**Heat Shock Protein (hsp-12.1), Caenorhabditis elegans**

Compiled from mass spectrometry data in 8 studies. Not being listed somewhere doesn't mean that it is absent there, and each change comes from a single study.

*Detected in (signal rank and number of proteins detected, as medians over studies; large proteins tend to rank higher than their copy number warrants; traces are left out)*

* whole organism; no. 2100 of 4800 (2 studies, 1000 to 3100)
* whole body; no. 2900 of 5100 (3 studies, 1900 to 3100)
* whole animal; no. 3000 of 5200 (2 studies, 2600 to 3400)

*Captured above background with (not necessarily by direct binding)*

* Hsp16.2 pull-down vs pre-immune serum control, at 20 °C — antiserum co-immunoprecipitations from lysate of mixed-stage Caenorhabditis elegans worms — quantified only in Hsp16.2 20 °C (n=3)
* Hsp16.2 pull-down vs pre-immune serum control, at 37 °C — antiserum co-immunoprecipitations from lysate of mixed-stage Caenorhabditis elegans worms — quantified only in Hsp16.2 37 °C (n=3)